XP_417628.3 aflatoxin B1 aldehyde reductase member 2, Gallus gallus

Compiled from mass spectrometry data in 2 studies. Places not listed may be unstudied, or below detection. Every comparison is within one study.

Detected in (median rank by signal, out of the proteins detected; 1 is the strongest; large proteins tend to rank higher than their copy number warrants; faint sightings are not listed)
  DF-1 cells — no. 270 of 2800 (1 study)
  DF-1 cells (Gallus gallus with Infectious bursal disease virus) — no. 280 of 2900 (1 study)
  upper beak epithelium — no. 550 of 1500 (1 study)
  egg tooth — no. 760 of 1400 (1 study)